## 26S proteasome non-ATPase regulatory subunit 2 (PSMD2) in Homo sapiens [Q13200] (entries 1 to 242 of 1214)

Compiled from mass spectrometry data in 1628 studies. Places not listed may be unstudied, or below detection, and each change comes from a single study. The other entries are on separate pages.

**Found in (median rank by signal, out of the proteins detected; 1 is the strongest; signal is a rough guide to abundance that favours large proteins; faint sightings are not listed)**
- cultured breast cell line; rank 50 of 6900 (1 study)
- SNU-423 cells; rank 81 of 6600 (1 study)
- Patu-T cells; rank 57 of 2800 (1 study)
- A549 cells (Homo sapiens with Human adenovirus C serotype 5); rank 95 of 5600 (1 study)
- ovarian clear cell carcinoma cells; rank 110 of 6100 (1 study)
- MCF7 and T47D cells; rank 120 of 7400 (1 study)
- RKO cells; rank 100 of 5200 (9 studies, middle half 86 to 150)
- HFFF2 cells (Homo sapiens with Human betaherpesvirus 5); rank 120 of 6800 (1 study)
- renal proximal tubular epithelial cells (Homo sapiens with BK polyomavirus); rank 130 of 7500 (1 study)
- iPSC-derived neural cells; rank 140 of 8300 (1 study)
- BxPC-3 cells; rank 87 of 3300 (3 studies, 87 to 160)
- osteosarcoma cells; rank 130 of 7100 (1 study)
- renal proximal tubular epithelial cells; rank 130 of 7500 (1 study)
- fibroblasts (Homo sapiens with human cytomegalovirus); rank 130 of 6600 (1 study)
- GAMG cells; rank 140 of 7000 (2 studies, 130 to 140)
- OECM-1 cells; rank 130 of 6700 (1 study)
- Huh7 cells (Homo sapiens with MERS coronavirus); rank 140 of 6900 (1 study)
- MDA-MB-231-LM2 cells; rank 120 of 5600 (1 study)
- NCI-H1568 cells; rank 140 of 7200 (1 study)
- iPSC-derived neuronal cells; rank 150 of 7600 (1 study)
- C-28/I2 cells; rank 100 of 3800 (1 study)
- giant cell tumor of bone cells; rank 140 of 7000 (1 study)
- HaCaT cells (Homo sapiens with Human alphaherpesvirus 1); rank 130 of 5800 (1 study)
- Hep3B2.1-7 cells; rank 140 of 6600 (1 study)
- LS180 cells; rank 180 of 11000 (1 study)
- THP-1 macrophages (Homo sapiens with Vaccinia virus); rank 150 of 7200 (1 study)
- A549 cells (Homo sapiens with Simian adenovirus Y25 with Severe acute respiratory syndrome coronavirus 2); rank 140 of 6400 (1 study)
- HCCLM3 cells; rank 130 of 5800 (1 study)
- NLF cells; rank 110 of 3600 (1 study)
- DKFZ-BT40 cells; rank 140 of 5600 (1 study)
- NBL-S cells; rank 120 of 3900 (1 study)
- MRC-5 cells (Homo sapiens with Simian adenovirus Y25 with Severe acute respiratory syndrome coronavirus 2); rank 150 of 5900 (1 study)
- kidney tubular epithelial cells; rank 190 of 9200 (1 study)
- low-grade serous ovarian cancer cells; rank 110 of 3400 (1 study)
- urothelial cells; rank 170 of 7500 (1 study)
- ERα-CALUX cells; rank 140 of 4700 (1 study)
- 1321N1 cells; rank 210 of 11000 (1 study)
- astrocytes (Homo sapiens with Severe acute respiratory syndrome coronavirus 2); rank 150 of 5600 (1 study)
- pericytes; rank 160 of 6500 (1 study)
- UM-UC-3 cells; rank 130 of 4100 (2 studies, 77 to 180)
- lymphoblastoid cells; rank 120 of 3600 (2 studies, 110 to 130)
- urothelial cells (Homo sapiens with BK polyomavirus); rank 180 of 7500 (1 study)
- cortical organoids; rank 140 of 4800 (5 studies, 130 to 400)
- H1792 cells; rank 110 of 2900 (1 study)
- organotypic epidermis; rank 170 of 6700 (1 study)
- SK-MEL-147 cells; rank 190 of 8000 (1 study)
- 1BR3-hTERT cells; rank 180 of 7400 (1 study)
- bladder cancer cell lines; rank 150 of 4900 (1 study)
- SNU-C5 cells (Homo sapiens with Escherichia coli); rank 200 of 9100 (1 study)
- astrocytes (Homo sapiens with Human immunodeficiency virus 1 with Severe acute respiratory syndrome coronavirus 2); rank 160 of 5600 (1 study)
- cultured cancer cells; rank 190 of 8300 (1 study)
- SNU-C5 cells; rank 190 of 8000 (1 study)
- SCaBER cells; rank 160 of 5400 (1 study)
- GP2d cells; rank 170 of 6200 (1 study)
- pericytes (Homo sapiens with Human immunodeficiency virus 1 with Severe acute respiratory syndrome coronavirus 2); rank 170 of 6500 (1 study)
- GSC456 glioblastoma stem cells; rank 180 of 7000 (1 study)
- K029A cells; rank 180 of 6600 (1 study)
- urothelial tumoroids; rank 130 of 3800 (1 study)
- BLM cells; rank 190 of 7700 (1 study)
- cervical squamous cell carcinoma cells; rank 170 of 6300 (1 study)
- urothelial tumor cells; rank 130 of 3700 (1 study)
- internal thoracic artery endothelial cells; rank 120 of 3000 (1 study)
- placenta barrier model; rank 190 of 7000 (1 study)
- HFFF-TERT fibroblasts (Homo sapiens with Human betaherpesvirus 5); rank 190 of 7000 (2 studies, 140 to 240)
- pericytes (Homo sapiens with Severe acute respiratory syndrome coronavirus 2); rank 180 of 6500 (1 study)
- bronchial epithelial cells (Homo sapiens with Severe acute respiratory syndrome coronavirus 2); rank 170 of 5400 (1 study)
- A549-hACE2 cells (Homo sapiens with Severe acute respiratory syndrome coronavirus 2); rank 190 of 6700 (1 study)
- bronchial epithelial cells (Homo sapiens with Severe acute respiratory syndrome-related coronavirus); rank 170 of 5400 (1 study)
- LM2 cells; rank 200 of 7400 (1 study)
- A549-hACE2 cells; rank 190 of 6700 (1 study)
- naive pluripotent stem cells; rank 150 of 4300 (1 study)
- HFFF-TERT fibroblasts (Homo sapiens with Vaccinia virus); rank 200 of 6900 (2 studies, 190 to 210)
- iPSC-derived myoblasts; rank 180 of 5700 (1 study)
- HFFF-TERT fibroblasts; rank 200 of 6900 (2 studies, 190 to 210)
- 293T cells (Homo sapiens with Severe acute respiratory syndrome coronavirus 2); rank 210 of 7600 (1 study)
- RPTEC/TERT1 cells; rank 140 of 3300 (2 studies, 120 to 170)
- SET-2 cells; rank 190 of 5900 (1 study)
- HLE-B3 cells; rank 170 of 4600 (1 study)
- SCC61 cells; rank 140 of 3300 (1 study)
- T2 cells; rank 180 of 4700 (1 study)
- PC-3 cells; rank 200 of 5800 (10 studies, middle half 150 to 470)
- Huh7 cells (Homo sapiens with SARS coronavirus); rank 210 of 6500 (1 study)
- A549 cells (Homo sapiens with Influenza B virus); rank 190 of 5300 (1 study)
- A673 cells; rank 200 of 5900 (2 studies, 140 to 260)
- KYSE-270 cells; rank 240 of 8300 (1 study)
- embryonic stem cells; rank 220 of 7100 (6 studies, 88 to 640)
- iPSC-derived retinal pigment epithelium; rank 230 of 7600 (1 study)
- DKFZ-BT66 cells; rank 200 of 5700 (1 study)
- HCT116 cells; rank 190 of 5100 (34 studies, middle half 160 to 300)
- iPS cells; rank 150 of 3400 (5 studies, 120 to 520)
- SCC13 cells; rank 180 of 4400 (1 study)
- SU.86.86 cells; rank 240 of 7900 (1 study)
- DAOY cells; rank 210 of 5900 (2 studies)
- A1847 cells; rank 180 of 4400 (1 study)
- Mono-Mac-6 cells; rank 210 of 6000 (1 study)
- KG-1 cells; rank 210 of 6000 (1 study)
- U251 cells; rank 200 of 5400 (3 studies, 120 to 340)
- BT-549 cells; rank 210 of 5900 (4 studies, 120 to 740)
- WM239A cells; rank 230 of 7200 (1 study)
- Ewing sarcoma xenograft tumors (Homo sapiens with Mus musculus); rank 200 of 5600 (1 study)
- iPSC-derived cardiac cells; rank 230 of 6800 (1 study)
- HT-1080 cells; rank 200 of 5000 (5 studies, 150 to 400)
- lymphoma cell lines; rank 260 of 9100 (1 study)
- triple-negative breast cancer cells; rank 130 of 2300 (1 study)
- pluripotent stem cell-derived neurons; rank 180 of 4100 (1 study)
- NCI-H929 cells; rank 260 of 8500 (1 study)
- oocytes; rank 120 of 1900 (1 study)
- KG-1a cells; rank 220 of 6000 (1 study)
- HFF-1 cells (Homo sapiens with Human betaherpesvirus 5); rank 200 of 5100 (1 study)
- BJ-5ta cells; rank 230 of 6400 (1 study)
- OCI-Ly1 cells; rank 250 of 7900 (1 study)
- MDA-MB-468 cells; rank 220 of 5600 (5 studies, 140 to 290)
- JSQ-3 cells; rank 160 of 3300 (1 study)
- A-498 cells; rank 210 of 5300 (2 studies, 200 to 220)
- N/TERT keratinocytes; rank 200 of 4700 (1 study)
- MEL202 R625G-DEG cells; rank 260 of 7900 (1 study)
- NCI-H1975 cells; rank 220 of 5500 (2 studies, 180 to 250)
- SKOV3-IP1 cells; rank 230 of 6300 (1 study)
- MM6 cells; rank 230 of 5900 (1 study)
- dermal lymphatic endothelial cells; rank 200 of 4600 (1 study)
- lentoid bodies; rank 280 of 8700 (1 study)
- Calu-3 cells (Homo sapiens with Severe acute respiratory syndrome coronavirus 2); rank 260 of 7400 (4 studies, 170 to 490)
- HPNE cells; rank 210 of 4900 (1 study)
- OKF6/TERT1 cells; rank 190 of 4100 (1 study)
- HFFF2 cells; rank 250 of 6700 (1 study)
- WPMY-1 cells; rank 170 of 3100 (1 study)
- U1 cells (Homo sapiens with Human immunodeficiency virus 1); rank 240 of 6400 (1 study)
- meibomian gland carcinoma cells; rank 190 of 3800 (1 study)
- SIG-M5 cells; rank 240 of 5800 (1 study)
- JJN-3 cells; rank 280 of 8400 (1 study)
- JeKo-1 cells; rank 230 of 5500 (1 study)
- Panc 10.05 cells; rank 230 of 5500 (1 study)
- HFFF-TERT fibroblasts (Homo sapiens with human cytomegalovirus); rank 240 of 5800 (1 study)
- ACHN cells; rank 180 of 3400 (1 study)
- premotor cortex; rank 190 of 3700 (1 study)
- fibroblasts (Homo sapiens with Murine respirovirus); rank 270 of 7300 (1 study)
- RPE1 cells; rank 170 of 3000 (5 studies, 130 to 580)
- A431/CCKBR cells; rank 190 of 3500 (1 study)
- U2OS cells; rank 220 of 4800 (20 studies, middle half 140 to 340)
- KBM-7 cells; rank 270 of 7500 (1 study)
- SW1990 cells; rank 260 of 7000 (1 study)
- RD cells (Homo sapiens with Enterovirus A71); rank 160 of 2600 (1 study)
- PNT1A cells; rank 230 of 5300 (1 study)
- TT cells; rank 290 of 8100 (1 study)
- stem cell-derived cerebral organoids; rank 240 of 5600 (1 study)
- NALM-6 cells; rank 290 of 8100 (1 study)
- limbal epithelial stem cells; rank 210 of 4100 (1 study)
- OCI-AML5 cells; rank 250 of 5900 (1 study)
- SK-MEL-28 cells; rank 270 of 7000 (2 studies, 170 to 370)
- SUM159PT cells; rank 240 of 5600 (5 studies, 180 to 580)
- COR-L24 cells; rank 300 of 8500 (1 study)
- hESC-derived organoids; rank 280 of 7200 (1 study)
- KM12L4a cells; rank 250 of 5600 (1 study)
- H1975 cells; rank 180 of 3000 (1 study)
- HEL92.1.7 cells; rank 250 of 5800 (1 study)
- midbrain organoids; rank 220 of 4400 (2 studies, 120 to 320)
- adipocytes; rank 200 of 3700 (2 studies, 110 to 300)
- Hs 578T cells; rank 250 of 5600 (2 studies, 110 to 390)
- UT-7 cells; rank 260 of 5900 (1 study)
- 143B cells; rank 220 of 4500 (1 study)
- TEX cells; rank 280 of 6800 (1 study)
- BPH1 cells; rank 130 of 1600 (1 study)
- SW480 and SW620 cells; rank 200 of 3700 (1 study)
- cancer cell lines; rank 280 of 6900 (2 studies, 140 to 430)
- SQ20B cells; rank 190 of 3200 (1 study)
- 2102Ep cells; rank 190 of 3200 (1 study)
- UPMM3 cells; rank 190 of 3200 (1 study)
- RCC4 cells; rank 270 of 6300 (1 study)
- NT2-D1 cells; rank 240 of 4800 (1 study)
- activated CD4+ T cells; rank 200 of 3400 (1 study)
- bronchial epithelial cells; rank 210 of 3600 (2 studies, 160 to 260)
- SUIT-2 cells; rank 170 of 2300 (2 studies, 160 to 180)
- LS174T cells; rank 240 of 4700 (2 studies, 160 to 320)
- SW48 cells; rank 200 of 3400 (1 study)
- neural stem cell spheroids; rank 180 of 2600 (1 study)
- SD-1 cells; rank 270 of 5700 (1 study)
- Caco-2 cells; rank 240 of 4500 (7 studies, 160 to 710)
- hTERT RPE-1 cells; rank 300 of 7100 (3 studies, 120 to 320)
- osteoblasts; rank 300 of 7100 (1 study)
- NCI-H838 cells; rank 200 of 3100 (1 study)
- SeAx cells; rank 210 of 3500 (1 study)
- Ewing sarcoma cells; rank 310 of 7300 (1 study)
- SW1710 cells; rank 180 of 2500 (1 study)
- 293T cells; rank 270 of 5400 (2 studies, 220 to 310)
- brain microvascular endothelial cells; rank 250 of 4900 (5 studies, 220 to 700)
- BT40 cells; rank 250 of 4600 (1 study)
- ECRF24 cells; rank 210 of 3300 (1 study)
- UPMD2 cells; rank 200 of 3200 (1 study)
- DU145 cells; rank 290 of 6200 (2 studies, 230 to 340)
- HepAD38 cells; rank 240 of 4400 (1 study)
- tumor pericytes; rank 270 of 5600 (1 study)
- Caco-2 cells (Homo sapiens with Severe acute respiratory syndrome coronavirus 2); rank 260 of 5100 (4 studies, 200 to 1100)
- SKM-1 cells; rank 280 of 6000 (1 study)
- HPDE cells; rank 180 of 2500 (1 study)
- UPMM2 cells; rank 200 of 3000 (1 study)
- bone marrow mesenchymal stem cells; rank 230 of 4000 (3 studies, 97 to 730)
- TIG-3 cells; rank 300 of 6700 (1 study)
- U-87 MG cells; rank 270 of 5200 (4 studies, 130 to 640)
- EOL-1 cells; rank 280 of 5900 (1 study)
- MIA PaCa-2 cells; rank 270 of 5100 (13 studies, middle half 220 to 350)
- Expi293F cells; rank 220 of 3400 (1 study)
- A549 cells; rank 300 of 6200 (32 studies, middle half 260 to 560)
- pancreatic duct-like organoids; rank 270 of 5200 (2 studies)
- MDA-MB-231 cells; rank 240 of 4100 (40 studies, middle half 130 to 390)
- induced regulatory T cells; rank 220 of 3500 (1 study)
- PLB-985 cells; rank 290 of 5900 (1 study)
- RERF-LC-KJ cells; rank 220 of 3300 (1 study)
- Tig120 fibroblasts; rank 220 of 3500 (1 study)
- ML-2 cells; rank 290 of 5800 (1 study)
- SaOS-2 cells; rank 280 of 5400 (2 studies, 130 to 430)
- ACH-3P cells; rank 200 of 2600 (1 study)
- iris; rank 200 of 2800 (1 study)
- A549-ACE2 cells; rank 290 of 5700 (3 studies, 130 to 460)
- embryoid bodies; rank 330 of 7200 (1 study)
- liver sinusoidal endothelial cells; rank 320 of 6800 (1 study)
- OV81.2 cells; rank 330 of 7200 (1 study)
- A549-ACE2 cells (Homo sapiens with Severe acute respiratory syndrome coronavirus 2); rank 300 of 5700 (3 studies, 140 to 430)
- OE33 cells; rank 270 of 4600 (2 studies, 230 to 300)
- dental pulp stem cells; rank 260 of 4400 (1 study)
- HEK293T cells (Homo sapiens with Severe acute respiratory syndrome coronavirus 2); rank 290 of 5200 (1 study)
- MO3.13 cells; rank 170 of 1800 (4 studies, 59 to 340)
- SU-DIPGXIII cells; rank 200 of 2600 (1 study)
- fibroblasts (Homo sapiens with Human betaherpesvirus 5); rank 330 of 6900 (1 study)
- PL-21 cells; rank 300 of 5700 (1 study)
- VM-Cub-1 cells; rank 200 of 2400 (1 study)
- BJ fibroblasts; rank 200 of 2500 (1 study)
- ES-2 cells; rank 280 of 4800 (1 study)
- 786-O cells; rank 160 of 1600 (3 studies, 120 to 310)
- glioma stem cells; rank 350 of 7000 (3 studies, 310 to 420)
- PC-3 and PC-3M cells; rank 210 of 2600 (1 study)
- CHLA-266 cells; rank 220 of 2700 (1 study)
- MFM223 and MDA-MB-231 cells; rank 350 of 6900 (1 study)
- OMM2.3 cells; rank 240 of 3300 (1 study)
- D283 Med cells; rank 410 of 9600 (1 study)
- 92-1 cells; rank 230 of 2900 (1 study)
- H9 embryonic stem cells; rank 280 of 4600 (1 study)
- NCH82 cells; rank 210 of 2600 (1 study)
- SiHa cells (Homo sapiens with Human papillomavirus type 16); rank 260 of 3900 (1 study)
- gastric cancer cell lines; rank 360 of 7500 (1 study)
- U937 cells; rank 310 of 5400 (6 studies, 100 to 860)
- T47D cells; rank 280 of 4300 (8 studies, middle half 140 to 470)
- mesenchymal stem cells; rank 290 of 4800 (4 studies, 78 to 970)